== PF3D7_0724400 (Mitochondrial import inner membrane translocase subunit TIM14, putative) in Plasmodium falciparum [Q8IBK8] ==

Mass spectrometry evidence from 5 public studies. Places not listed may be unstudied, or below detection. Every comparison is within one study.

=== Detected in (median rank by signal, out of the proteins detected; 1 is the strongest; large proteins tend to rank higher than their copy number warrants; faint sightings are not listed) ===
  gametocytes  #620 of 4300 (1 study)
  stage V gametocytes  #1300 of 2300 (1 study)
  asexual blood stage (Plasmodium falciparum with Homo sapiens)  #2200 of 5900 (1 study)
  cultured cells (Plasmodium falciparum with Homo sapiens)  #1700 of 2500 (1 study)
  cultured cells  #2400 of 3800 (2 studies, 2000 to 2800)

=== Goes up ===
  DPL deletion vs wild type, day 12, in Plasmodium falciparum IGP2 gametocytes in cultured human red blood cells: 1.6× (n=4)

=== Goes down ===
  GID1 knockout vs wild type, in Plasmodium falciparum parasites in cultured human red blood cells, whole cell lysate: 2.5× (n=5)
  GID2 knockout vs wild type, in Plasmodium falciparum parasites in cultured human red blood cells, whole cell lysate: 2.4× (n=5)